Title: Protein content of Aspergillus fumigatus Af293 mycelium (DMSO vehicle control) (1 to 400 of 4008)

Aspergillus fumigatus is a filamentous mould and opportunistic human pathogen. Mycelium of strain Af293 was grown from conidia for 20 hours in Aspergillus minimal medium and then exposed only to the DMSO vehicle for 4 hours. It serves as the untreated reference in a study of the response to the antifungal amphotericin B.

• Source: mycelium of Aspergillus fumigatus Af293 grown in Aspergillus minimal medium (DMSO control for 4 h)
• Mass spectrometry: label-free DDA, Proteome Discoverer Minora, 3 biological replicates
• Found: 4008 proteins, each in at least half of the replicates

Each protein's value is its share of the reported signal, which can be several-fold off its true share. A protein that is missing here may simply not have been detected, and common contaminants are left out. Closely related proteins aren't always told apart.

rank,id,name,share (%)
1,Afu1g06390,Putative translation elongation factor EF-1 alpha subunit,2.6
2,Afu4g07360,Putative cobalamin-independent methionine synthase,1.5
3,Afu5g01970,glyceraldehyde-3-phosphate dehydrogenase,1.2
4,Afu5g02470,"Thiamine biosynthesis protein, phoB-regulated",1.2
5,Afu2g13530,Putative translation elongation factor EF-2 subunit,1
6,Afu8g05320,Putative mitochondrial F1 ATPase subunit alpha,1
7,Afu5g10550,"ATP synthase F1, beta subunit",0.88
8,Afu6g06770,Putative enolase,0.88
9,Afu5g04170,Heat shock protein,0.85
10,Afu1g05390,"Ortholog(s) have ATP:ADP antiporter activity and role in ADP transport, aerobic respiration, anaerobic respiration, apoptotic process, heme transport, mitoc",0.84
11,Afu1g07440,Molecular chaperone,0.74
12,Afu1g13500,Putative transketolase,0.74
13,Afu8g04790,"Ortholog(s) have 5S rRNA binding, 7S RNA binding, single-stranded RNA binding activity",0.7
14,Afu5g09230,Putative transaldolase,0.67
15,Afu3g06840,Putative cytosolic small ribosomal subunit S4,0.67
16,Afu6g08050,6-phosphogluconate dehydrogenase,0.59
17,Afu6g13550,Ribosomal protein S13p/S18e,0.57
18,Afu5g03490,Putative nucleoside diphosphate kinase,0.56
19,Afu4g06620,Glutamate/Leucine/Phenylalanine/Valine dehydrogenase,0.55
20,Afu3g02270,Mycelial catalase,0.54
21,Afu6g12990,Putative cytosolic large ribosomal subunit protein L7A,0.54
22,Afu1g05630,40S ribosomal protein S3,0.53
23,Afu5g04230,Putative citrate synthase,0.51
24,Afu3g06970,40S ribosomal protein S9,0.51
25,Afu2g11850,Allergenic ribosomal L3 protein,0.51
26,Afu7g01010,Putative alcohol dehydrogenase,0.49
27,Afu3g07640,Putative plasma membrane H+ ATPase,0.48
28,Afu1g10350,Putative phosphoglycerate kinase,0.47
29,Afu7g05660,Putative translation elongation factor eEF-3,0.46
30,Afu1g07380,Putative NADH-dependent glutamate synthase,0.45
31,Afu3g09320,Serine hydroxymethyltransferase,0.44
32,Afu6g04740,actin,0.43
33,acoA,"Aconitate hydratase, mitochondrial",0.43
34,Afu7g01000,Putative alcohol dehydrogenase involved in ethanol metabolism,0.43
35,Afu2g09210,60S ribosomal protein L10,0.42
36,Afu4g04460,60S ribosomal protein L13,0.42
37,Afu6g04570,Putative translational elongation factor eEF-1 gamma subunit,0.41
38,Afu6g06750,14-3-3 family protein,0.41
39,Afu7g01460,Ribosomal protein S5,0.4
40,Afu6g11850,protein of unknown function,0.4
41,Afu1g10130,Putative adenosylhomocysteinase,0.4
42,Afu5g05450,40S ribosomal protein S3Ae,0.39
43,Afu2g01010,Putative myo-inositol-phosphate synthase,0.38
44,Afu3g05350,Histone H2B,0.37
45,Afu4g07710,Putative pyruvate carboxylase,0.36
46,Afu6g05150,Transcriptional corepressor,0.36
47,Afu6g13250,60S ribosomal protein L31e,0.36
48,Afu2g09290,Putative antigenic mitochondrial protein,0.36
49,Afu4g13170,G-protein complex beta subunit,0.35
50,Afu6g10660,Putative ATP citrate lyase subunit,0.35
51,Afu8g03930,Putative Hsp70 chaperone,0.35
52,Afu2g10440,,0.35
53,Afu4g03880,60S ribosomal protein L7,0.35
54,Afu3g14490,Putative ketol acid reductoisomerase,0.34
55,Afu3g08380,Putative inorganic diphosphatase,0.34
56,Afu2g07970,60S ribosomal protein L19,0.33
57,Afu2g04310,Argininosuccinate synthase,0.33
58,Afu1g16523,Ortholog(s) have structural constituent of ribosome activity and cytosolic small ribosomal subunit localization,0.33
59,Afu5g03020,60S ribosomal protein L4,0.33
60,Afu5g06240,"Putative zinc-dependent alcohol dehydrogenase, involved in ethanol fermentation",0.32
61,Afu1g09100,60S ribosomal protein L9,0.31
62,Afu4g03410,Putative flavohemoprotein,0.31
63,Afu1g05990,Ribosomal protein L16a,0.31
64,Afu4g07730,60S ribosomal protein L11,0.31
65,Afu4g11240,"Putative alpha-aminoadipate reductase, large subunit, involved in lysine metabolism",0.3
66,Afu2g07380,Ribosomal protein L18,0.29
67,Afu5g06360,60S ribosomal protein L8,0.29
68,Afu1g10510,60S ribosomal protein L35,0.29
69,Afu1g10630,Putative S-adenosylmethionine synthetase,0.29
70,Afu1g15140,Putative mitochondrial phosphate carrier protein,0.28
71,Afu6g05210,Putative NAD-dependent malate dehydrogenase with a predicted role in the citric acid cycle,0.28
72,Afu1g02550,Tubulin alpha-1 subunit,0.28
73,Afu3g11690,Putative class II fructose-bisphosphate aldolase,0.28
74,Afu2g03290,14-3-3 family protein,0.27
75,Afu3g04210,Fatty acid synthase alpha subunit,0.27
76,Afu3g08160,Eukaryotic translation initiation factor eIF4A,0.27
77,Afu5g09240,Cu/Zn superoxide dismutase,0.27
78,Afu1g11130,60S ribosomal protein L6,0.26
79,Afu1g05080,Putative 60S ribosomal protein P0,0.26
80,Afu3g05600,60S ribosomal protein L27a,0.26
81,Afu5g08830,Putative woronin body protein,0.26
82,Afu1g11710,Ribosomal protein L1,0.26
83,Afu1g14410,60S ribosomal protein L17,0.25
84,Afu6g11260,Ribosomal protein L26,0.25
85,Afu4g13120,Putative glutamine synthetase,0.25
86,Afu1g04070,Eukaryotic initiation factor 5A,0.25
87,Afu3g13320,Putative 40S ribosomal protein S0,0.25
88,Afu2g10660,Putative mannitol-1-phosphate dehydrogenase,0.24
89,Afu2g17110,Putative cell division control protein,0.24
90,Afu1g12840,Putative nitrite reductase,0.24
91,Afu4g08580,Mitochondrial peroxiredoxin,0.24
92,Afu6g10650,"Putative ATP citrate lyase, subunit 1",0.24
93,Afu2g13860,Histone H4,0.24
94,Afu1g10910,Beta-tubulin,0.23
95,Afu6g02440,60s ribosomal protein L24,0.23
96,Afu1g06340,Putative 60S ribosomal protein L27,0.23
97,Afu6g03830,Ribosomal protein L14,0.23
98,Afu3g05360,"Has domain(s) with predicted DNA binding, protein heterodimerization activity, role in nucleosome assembly and nucleosome, nucleus localization",0.23
99,Afu1g03390,Putative 60S ribosomal protein L12,0.22
100,Afu1g04620,Putative zinc-containing alcohol dehydrogenase,0.22
101,Afu3g11260,Ubiquitin,0.22
102,Afu6g02280,Allergen Asp f 3,0.22
103,Afu5g04210,Putative ubiquinol-cytochrome C reductase complex core protein 2,0.21
104,Afu4g06910,Putative outer mitochondrial membrane protein porin,0.21
105,Afu4g10800,40S ribosomal protein S6,0.21
106,Afu2g11150,Putative secretory-pathway GDP dissociation inhibitor,0.21
107,Afu6g02470,Putative fumarate hydratase,0.2
108,Afu1g14200,Putative mitochondrial processing peptidase beta subunit,0.2
109,Afu3g11830,Putative phosphoglucomutase,0.2
110,Afu2g02150,Putative ribosomal protein S10,0.2
111,Afu1g13790,Histone H3,0.2
112,Afu5g13450,Putative triosephosphate isomerase,0.2
113,Afu2g08670,,0.2
114,Afu1g05340,40S ribosomal protein S19,0.2
115,Afu3g04220,Putative fatty acid synthase beta subunit,0.19
116,Afu2g10500,40S ribosomal protein Rps16,0.19
117,Afu2g09790,Putative glucose-6-phosphate isomerase,0.19
118,Afu1g04660,Ribosomal protein L15,0.19
119,Afu2g04130,40S ribosomal protein S11,0.19
120,Afu2g02100,Putative dihydrolipoamide dehydrogenase,0.19
121,Afu3g10920,Telomere and ribosome associated protein,0.19
122,Afu5g08090,Putative pyridoxine biosynthesis protein,0.19
123,Afu3g06640,Ortholog(s) have structural constituent of ribosome activity,0.19
124,Afu2g09960,Putative mitochondrial Hsp70 chaperone,0.19
125,Afu2g15590,Putative sulphite reductase,0.19
126,Afu6g03770,"Ortholog(s) have role in reciprocal meiotic recombination and cytosol, endoplasmic reticulum, nucleus localization",0.18
127,Afu1g09440,40S ribosomal protein S23,0.18
128,Afu1g05500,40S ribosomal protein S12,0.18
129,Afu6g07430,Putative pyruvate kinase,0.18
130,Afu3g07430,Putative peptidyl-prolyl cis-trans isomerase,0.18
131,Afu8g00540,PKS-NRPS hybrid synthetase psoA,0.18
132,Afu1g05200,Eukaryotic translation initiation factor 3 subunit A,0.17
133,Afu5g06680,4-aminobutyrate aminotransferase,0.17
134,Afu6g08360,Thiazole biosynthesis enzyme,0.17
135,Afu3g08660,Putative isocitrate dehydrogenase,0.17
136,Afu3g08460,60S ribosomal protein L35Ae,0.17
137,Afu2g10100,Allergen Asp f 8,0.17
138,Afu1g12610,Hsp70 chaperone,0.17
139,Afu7g01830,UTP-glucose-1-phosphate uridylyltransferase,0.17
140,Afu1g15730,40S ribosomal protein S22,0.16
141,Afu2g12400,Putative ATP synthase oligomycin sensitivity conferral protein,0.16
142,Afu4g10410,Putative aspartate aminotransferase,0.16
143,Afu1g12890,Putative 60S Ribosomal protein L5,0.16
144,Afu1g11190,Putative eukaryotic translation elongation factor 1 subunit eEF1-beta,0.16
145,Afu2g05910,Putative hexokinase,0.16
146,Afu7g05290,Cytosolic small ribosomal subunit S13/S15,0.15
147,Afu1g04320,Ribosomal protein S8,0.15
148,Afu1g15020,40S ribosomal protein S5,0.15
149,Afu7g05740,Putative NAD-dependent malate dehydrogenase,0.15
150,Afu6g06340,Ortholog(s) have glutamine-fructose-6-phosphate transaminase (isomerizing) activity,0.15
151,Afu2g10300,40S ribosomal protein S17,0.15
152,Afu1g15780,3-isopropylmalate dehydrogenase with a predicted role in leucine biosynthesis,0.15
153,Afu2g14210,Putative mitochondrial dihydroxy acid dehydratase,0.15
154,Afu2g10070,"Putative carbamoyl-phosphate synthetase, large subunit",0.14
155,Afu6g13300,GTP-Binding nuclear protein Ran,0.14
156,Afu3g06960,60S ribosomal protein L21,0.14
157,Afu2g03380,"Ortholog(s) have cytosolic large ribosomal subunit, hyphal cell wall, mitochondrion, nucleus localization",0.14
158,Afu6g06370,NAD(+)-isocitrate dehydrogenase subunit I,0.14
159,Afu2g03720,Putative cyclophilin,0.14
160,Afu3g10730,40S ribosomal protein S7e,0.13
161,Afu1g04190,Putative polyadenylate-binding protein,0.13
162,Afu3g06530,Putative ATP sulfurylase,0.13
163,Afu2g16370,60S ribosomal protein L32,0.13
164,Afu4g11650,Putative alpha-ketoglutarate dehydrogenase complex subunit,0.13
165,Afu3g08470,Glucose-6-phosphate 1-dehydrogenase,0.13
166,Afu2g03040,Ribosomal protein L34,0.13
167,Afu5g11320,Allergen Asp f 29,0.13
168,Afu4g12850,"Calnexin, ER membrane chaperone involved in folding of glycoproteins directed to the secretory pathway",0.13
169,Afu6g12660,40S ribosomal protein S10b,0.13
170,Afu4g12450,Putative PH domain protein,0.13
171,Afu3g11400,Aspartic acid endopeptidase,0.12
172,Afu3g05370,Putative dihydrolipoamide succinyltransferase,0.12
173,Afu5g07120,RNP domain protein,0.12
174,Afu5g08540,septin,0.12
175,Afu1g12800,Putative NADPH isocitrate dehydrogenase,0.12
176,Afu5g05630,60S ribosomal protein L23,0.12
177,Afu2g16820,Putative curved DNA-binding protein,0.12
178,Afu2g10090,40S ribosomal protein S15,0.12
179,Afu7g02140,40S ribosomal protein S24,0.12
180,Afu1g13740,Predicted pentafunctional polypeptide,0.12
181,Afu4g11340,Saccharopine dehydrogenase,0.12
182,Afu6g06900,Putative Rho-type GTPase,0.12
183,Afu4g11080,Putative acetyl-coenzyme A synthetase with a predicted role in acetate metabolism,0.12
184,Afu2g09030,Secreted dipeptidyl-peptidase,0.12
185,Afu6g06780,Proteasome regulatory particle subunit,0.12
186,Afu1g13280,Putative phosphomannose isomerase,0.12
187,Afu2g13250,Putative bifunctional tryptophan synthase,0.12
188,Afu5g05540,Putative nucleosome assembly protein,0.12
189,Afu2g04700,"Ortholog(s) have cytosol, endoplasmic reticulum, nuclear outer membrane-endoplasmic reticulum membrane network localization",0.12
190,Afu6g03820,Nascent polypeptide-associated complex subunit alpha,0.11
191,Afu5g04370,"Putative NADH-quinone oxidoreductase, subunit G",0.11
192,Afu1g10780,Glycine cleavage system T protein,0.11
193,Afu6g02910,,0.11
194,Afu2g13110,Cytochrome c,0.11
195,Afu1g07530,"Ortholog(s) have adenylate kinase activity, role in ADP biosynthetic process, DNA replication initiation, nucleotide phosphorylation and cytosol, m",0.11
196,Afu1g12170,Putative translation elongation factor EF-Tu,0.11
197,Afu7g05930,Putative metallopeptidase with similarity to mammalian thimet oligopeptidases,0.11
198,Afu4g03860,Eukaryotic translation initiation factor 3 subunit C,0.11
199,Afu5g02750,Cytochrome c oxidase subunit Va with a predicted role in oxidative phosphorylation,0.11
200,Afu1g15270,,0.11
201,Afu3g12300,60S ribosomal protein L22,0.11
202,Afu7g02180,"Ortholog(s) have UDP-N-acetylglucosamine diphosphorylase activity, role in UDP-N-acetylglucosamine biosynthetic process and cytosol, nucleus localization",0.11
203,Afu6g11430,Putative aldehyde dehydrogenase,0.11
204,Afu2g00720,Putative aldehyde dehydrogenase (NAD+),0.11
205,Afu5g03560,Putative glutamyl-tRNA synthetase,0.11
206,Afu1g04530,Ribosomal L18ae protein family,0.11
207,Afu1g04540,NADH-cytochrome b5 reductase involved in oxidative phosphorylation,0.11
208,Afu3g05730,Nicotinate mononucleotide pyrophosphorylase,0.11
209,Afu4g04520,Ortholog(s) have mitochondrion localization,0.11
210,Afu6g12630,,0.11
211,Afu7g03980,,0.11
212,Afu2g04620,Hsp70 chaperone,0.1
213,Afu1g10380,Non-ribosomal peptide synthetase (NRPS),0.1
214,Afu4g10780,"ubiquitin-protein ligase, putative",0.1
215,Afu1g13490,Putative spermidine synthase,0.1
216,Afu6g07770,Putative alanine aminotransferase,0.1
217,Afu4g07435,60S ribosomal protein L36,0.1
218,Afu3g09780,,0.1
219,Afu3g07810,Succinate dehydrogenase flavoprotein subunit,0.1
220,Afu1g07480,Coproporphyrinogen III oxidase with a predicted role in heme biosynthesis,0.1
221,Afu1g04560,"Ortholog(s) have urease activity, role in urea catabolic process and cytosol localization",0.1
222,Afu8g05440,Mitochondrial ATPase subunit,0.1
223,Afu1g14220,Nucleolar protein,0.1
224,Afu2g04820,Putative translation release factor eRF3,0.1
225,Afu2g11475,,0.1
226,Afu1g07450,,0.1
227,Afu4g07700,"Clathrin, heavy chain",0.1
228,Afu6g09990,"Ortholog(s) have cytosol, nuclear envelope, nuclear membrane, nuclear periphery, nucleolus localization",0.1
229,Afu1g06770,40S ribosomal protein S26,0.099
230,Afu7g01840,"Ortholog(s) have Golgi apparatus, cell tip, cytoplasmic vesicle, endoplasmic reticulum, plasma membrane localization",0.099
231,Afu3g10800,,0.099
232,Afu2g15290,Conidia-enriched protein of unknown function,0.099
233,Afu3g13030,"Ortholog(s) have unfolded protein binding activity, role in cellular response to drug, protein folding and chaperonin-containing T-complex, nucleus localization",0.098
234,Afu2g12530,Putative carnitine acetyl transferase with a predicted role in acetate metabolism,0.096
235,Afu4g09030,Putative aminopeptidase,0.095
236,Afu5g08610,,0.095
237,Afu1g09800,Ortholog of S. cerevisiae OLA1,0.094
238,Afu8g03880,Putative alanyl-tRNA synthetase,0.094
239,Afu2g09650,Aspartate transaminase,0.094
240,Afu1g02030,Putative eukaryotic translation initiation factor 3 subunit,0.093
241,Afu5g04330,Putative aminopeptidase,0.093
242,Afu2g07420,"Putative actin-bundling protein, fimbrin",0.093
243,Afu1g11730,"ADP-ribosylation factor, putative",0.092
244,Afu5g02370,Vacuolar ATP synthase catalytic subunit A,0.092
245,Afu4g07690,Putative phosphoribosylaminoimidazole-carboxamide formyltransferase/IMP cyclohydrolase,0.092
246,Afu2g12980,Putative protein transport protein,0.092
247,Afu5g08270,Putative HAD superfamily hydrolase,0.091
248,Afu4g09110,Putative cytochrome c peroxidase,0.091
249,Afu2g13010,Putative cytochrome c oxidase polypeptide,0.091
250,Afu5g09210,Autophagic (vacuolar) serine protease,0.091
251,Afu2g16090,Karyopherin alpha subunit,0.091
252,Afu1g13780,,0.091
253,Afu1g02070,Cytochrome C1,0.09
254,Afu6g07540,Ortholog(s) have chaperonin-containing T-complex localization,0.089
255,Afu4g09740,Ortholog(s) have unfolded protein binding activity,0.089
256,Afu2g09200,60S ribosomal protein L30,0.088
257,Afu2g09310,,0.088
258,Afu7g04290,Putative amino acid permease,0.088
259,Afu6g11310,,0.088
260,Afu1g14120,Putative nuclear segregation protein,0.087
261,Afu1g13710,"Isoleucyl-tRNA synthetase, cytoplasmic",0.085
262,Afu1g05610,Putative protein phosphotase 2a 65kd regulatory subunit,0.085
263,Afu2g14990,Tubulin alpha-2 subunit,0.085
264,Afu4g10460,"Homocitrate synthase, essential enzyme of the alpha-aminoadipate pathway of lysine biosynthesis",0.084
265,Afu5g05920,Putative glycyl-tRNA synthetase,0.084
266,Afu3g09290,"Putative 2,3-bisphosphoglycerate-independent phosphoglycerate mutase",0.084
267,Afu2g17000,,0.083
268,Afu6g03810,Putative mitochondrial ATP synthase D chain,0.082
269,Afu3g07830,"Ortholog(s) have unfolded protein binding activity, role in protein folding and chaperonin-containing T-complex, nucleus localization",0.082
270,Afu5g09400,Putative carbonyl reductase,0.082
271,Afu4g11580,Putative manganese-superoxide dismutase,0.081
272,Afu1g03510,"ATP Synthase gamma chain, mitochondrial precursor",0.08
273,Afu3g08650,Putative C1-tetrahydrofolate synthase,0.08
274,Afu1g06790,"Ortholog(s) have role in protein import into nucleus and cytosol, nuclear membrane, nuclear periphery, nucleolus localization",0.08
275,Afu3g11640,Homoserine dehydrogenase,0.079
276,Afu1g17250,Conidial cell wall hydrophobin involved in conidial cell wall composition,0.079
277,Afu8g00550,Methyltransferase psoC,0.078
278,Afu5g09250,Ortholog(s) have cytosol localization,0.078
279,Afu6g02630,Ortholog(s) have ATP-dependent RNA helicase activity,0.077
280,Afu7g02560,,0.076
281,Afu4g06820,Putative glycophosphatidylinositol (GPI)-anchored cell wall protein with similarity to S. cerevisiae Ecm33p,0.076
282,Afu5g06320,,0.076
283,Afu2g03610,Putative inosine 5'-monophosphate (IMP) dehydrogenase,0.075
284,Afu3g09910,"Ortholog(s) have phosphatidylcholine transporter activity, phosphatidylinositol transporter activity",0.075
285,Afu6g09920,,0.074
286,Afu7g05220,Putative mitochondrial carrier protein,0.074
287,Afu4g07580,Translation initiation factor EF-2 gamma subunit,0.074
288,Afu6g01940,Dienelactone hydrolase family protein,0.074
289,Afu2g14030,"Ortholog(s) have arginine-tRNA ligase activity, role in arginyl-tRNA aminoacylation and cytosol, mitochondrion localization",0.074
290,Afu1g06960,Putative pyruvate dehydrogenase complex subunit alpha,0.073
291,Afu1g15960,"Ortholog(s) have flavin adenine dinucleotide binding, glutathione transferase activity, glutathione-disulfide reductase activity",0.073
292,Afu2g16010,Prolyl-tRNA synthetase,0.073
293,Afu2g01040,Putative formaldehyde dehydrogenase,0.073
294,Afu4g11050,"Putative NADH-ubiquinone oxidoreductase, subunit F involved in oxidative phosphorylation",0.073
295,Afu1g16840,TCTP family protein,0.073
296,Afu3g12690,"Putative UDP-galactopyranose mutase, enzyme in the first step of galactofuranose biosynthesis",0.072
297,Afu5g14680,Protein with Yap1-dependent induction in response to hydrogen peroxide,0.072
298,Afu2g11940,Adenylosuccinate lyase,0.072
299,Afu6g07640,"Has domain(s) with predicted ATP binding, aminoacyl-tRNA ligase activity, lysine-tRNA ligase activity, nucleic acid binding activity, role",0.072
300,Afu2g11060,Putative acylCoA binding family protein,0.071
301,Afu4g00960,Putative phosphofructokinase,0.071
302,Afu3g14680,Putative secreted lysophospholipase B,0.071
303,Afu5g04250,Homocysteine synthase,0.07
304,Afu4g08240,Putative zinc-containing alcohol dehydrogenase,0.07
305,Afu2g08130,60S ribosomal protein L44,0.07
306,Afu4g08710,Putative short chain dehydrogenase,0.07
307,Afu3g01110,Putative GMP synthase (,0.07
308,Afu3g06830,Aspartate-semialdehyde dehydrogenase,0.07
309,Afu2g15760,"Ortholog(s) have ATP binding, magnesium ion binding, ubiquitin activating enzyme activity, role in protein ubiquitination and cytosol, nucleus localization",0.07
310,Afu3g11070,Putative pyruvate decarboxylase,0.069
311,Afu8g01670,Putative bifunctional catalase-peroxidase,0.069
312,Afu6g12720,40S ribosomal protein S29,0.069
313,Afu5g02450,Putative polyprenyl synthetase,0.068
314,Afu2g09560,,0.068
315,Afu7g05450,"Novel beta-1,3-glucan modifying enzyme involved in fungal morphogenesis",0.068
316,Afu3g13480,Translation initiation factor 2 alpha subunit,0.068
317,Afu5g05680,"Ortholog(s) have translation release factor activity, codon specific activity and role in DNA-templated transcription, termination, asexual sporu",0.068
318,Afu3g12270,Putative glutathione peroxidase,0.067
319,Afu1g03610,protein of unknown function,0.067
320,Afu8g04000,Putative acetyl-coenzyme A acetyltransferase,0.067
321,Afu1g15000,Putative isopropylmalate synthase,0.067
322,Afu5g10780,UDP-glucose 4-epimerase,0.067
323,Afu5g07300,"Electron transfer flavoprotein, beta subunit",0.067
324,Afu2g10030,Immunoreactive protein,0.066
325,Afu4g11730,Putative glycerol dehydrogenase,0.066
326,Afu4g03322,,0.066
327,Afu6g03730,2-methylcitrate dehydratase,0.066
328,Afu4g07660,ATP-dependent RNA helicase,0.065
329,Afu2g06150,Putative protein disulfide isomerase,0.065
330,Afu1g14570,Putative phosphoribosyl-AMP cyclohydrolase,0.065
331,Afu1g07280,,0.065
332,Afu4g13700,Ortholog(s) have cytosol localization,0.064
333,Afu1g09010,Ortholog(s) have cytosol localization,0.064
334,Afu2g10750,Putative RNA helicase,0.063
335,Afu2g11260,Putative 3-isopropylmalate dehydratase with a predicted role in nitrogen metabolism,0.063
336,Afu6g03540,Putative malate synthase,0.063
337,Afu8g05530,Putative fumarate reductase,0.063
338,Afu7g02340,"Ortholog(s) have role in isoleucine biosynthetic process, mitochondrial translation and mitochondrial matrix localization",0.062
339,Afu5g10370,Iron-sulfur protein subunit of succinate dehydrogenase with a predicted role in the citric acid cycle,0.062
340,Afu5g06130,Succinyl-CoA synthetase alpha subunit,0.062
341,Afu2g03590,Putative ribosomal protein S21e,0.062
342,Afu3g12480,"A. nidulans ortholog hymA has role in conidium formation, hyphal growth and localizes to cytoplasm",0.062
343,Afu1g10970,"Ortholog(s) have cytosol, plasma membrane localization",0.061
344,Afu4g13720,mitogen-activated protein kinase,0.061
345,Afu5g10610,Ubiquinol-cytochrome c reductase iron-sulphur subunit precursor with a predicted role in oxidative phosphorylation,0.061
346,Afu1g08850,septin,0.061
347,Afu6g06740,Endoplasmic reticulum calcium ATPase,0.061
348,Afu1g01740,"Ortholog(s) have unfolded protein binding activity, role in protein folding and chaperonin-containing T-complex, nucleus localization",0.061
349,Afu5g10560,Cytochrome c oxidase subunit V,0.06
350,Afu5g00650,protein of unknown function,0.06
351,Afu8g05600,,0.06
352,Afu5g06390,Putative adenosine kinase,0.059
353,Afu4g07460,,0.059
354,Afu6g06350,Proteasome subunit alpha type 3,0.058
355,Afu6g12680,"Ortholog(s) have hydrolase activity, role in nucleotide metabolic process and cytosol, nucleus localization",0.058
356,Afu3g10660,Putative hydroxymethyl glutaryl-coenzyme A synthase with a predicted role in ergosterol biosynthesis,0.058
357,Afu6g05050,"Ortholog(s) have role in posttranslational protein targeting to membrane, protein insertion into ER membrane and TRC complex, nucleus localization",0.058
358,Afu3g11360,,0.058
359,Afu6g04970,,0.057
360,Afu1g14180,,0.057
361,Afu4g04680,FGGY-family carbohydrate kinase,0.057
362,Afu8g04800,Putative valyl-tRNA synthetase,0.057
363,Afu2g16020,Putative heat shock protein,0.057
364,Afu8g04570,Ortholog(s) have nucleus localization,0.056
365,Afu3g06140,,0.056
366,Afu4g05990,Ortholog(s) have role in mitochondrial respiratory chain complex IV assembly and integral component of mitochondrial inner membrane localization,0.056
367,Afu1g05620,,0.056
368,Afu2g13710,NADH-ubiquinone oxidoreductase 49 kDa subunit,0.056
369,Afu8g00510,Fumagillin biosynthesis cluster P450 monooxygenase,0.056
370,Afu4g08480,"Ortholog(s) have cytosol, nucleus localization",0.056
371,Afu2g10010,"Ortholog(s) have cytosol, nuclear envelope localization",0.056
372,Afu2g12870,Putative vesicular-fusion protein,0.056
373,Afu2g07620,Cystathionine beta-synthase,0.056
374,Afu7g05720,"Pyruvate dehydrogenase complex, dihydrolipoamide acetyltransferase component",0.055
375,Afu3g08840,"Ortholog(s) have role in hyphal growth, nuclear division and Golgi apparatus, hyphal tip localization",0.055
376,Afu2g16400,Translation initiation factor 4B,0.055
377,Afu6g04010,"Ortholog(s) have nuclear export signal receptor activity, role in protein export from nucleus and nuclear membrane, nuclear periphery localization",0.055
378,Afu5g02360,"Ortholog(s) have role in hyphal growth, peroxisome organization, vacuole organization and Golgi apparatus localization",0.055
379,Afu8g07130,AhpC/TSA family thioredoxin peroxidase,0.055
380,Afu1g06710,"Ortholog(s) have chaperonin-containing T-complex, nucleus localization",0.055
381,Afu4g02990,,0.055
382,Afu7g05370,Putative septin,0.055
383,Afu6g07940,Putative lactoylglutathione lyase,0.055
384,Afu4g07845,"Ortholog(s) have cytosolic large ribosomal subunit, hyphal cell wall, yeast-form cell wall localization",0.054
385,Afu3g05450,Putative glutamate carboxypeptidase,0.054
386,Afu7g04190,,0.054
387,Afu1g02110,3-deoxy-7-phosphoheptulonate synthase,0.054
388,Afu5g12360,,0.054
389,Afu7g03870,,0.054
390,Afu3g06460,protein of unknown function,0.054
391,Afu3g07790,Argininosuccinate lyase,0.054
392,Afu4g08040,"Ortholog(s) have GTP binding activity, role in endocytosis, protein targeting to vacuole, regulation of vacuole organization, small GTPase mediate",0.054
393,Afu7g05070,Putative FAD-dependent oxidoreductase,0.054
394,Afu5g08130,"Ortholog(s) have P-P-bond-hydrolysis-driven protein transmembrane transporter activity, peptide transporter activity, signal sequence binding activity",0.054
395,Afu1g15720,"Ortholog(s) have cytoplasm, nuclear envelope, nuclear periphery localization",0.053
396,Afu2g14670,"Ortholog(s) have role in eukaryotic translation initiation factor 3 complex assembly, gamma-tubulin complex localization",0.053
397,Afu5g03540,"Ortholog(s) have flavin-linked sulfhydryl oxidase activity, role in oxidation-reduction process and extracellular region localization",0.053
398,Afu6g12790,Putative NADH-ubiquinone oxidoreductase 39 kDa subunit,0.053
399,Afu4g06140,"Ortholog(s) have dipeptidyl-peptidase activity and cytoplasm, nucleus localization",0.053
400,Afu5g03080,Putative septin,0.052

The most abundant proteins are what a growing fungal mycelium should contain: translation elongation factors EF-1 alpha and EF-2, glycolytic and pentose-phosphate enzymes (glyceraldehyde-3-phosphate dehydrogenase, enolase, transketolase, transaldolase), mitochondrial ATP synthase subunits and many ribosomal proteins. Cobalamin-independent methionine synthase and a phoB-regulated thiamine biosynthesis protein also rank near the top, which is typical of fungi grown in minimal medium.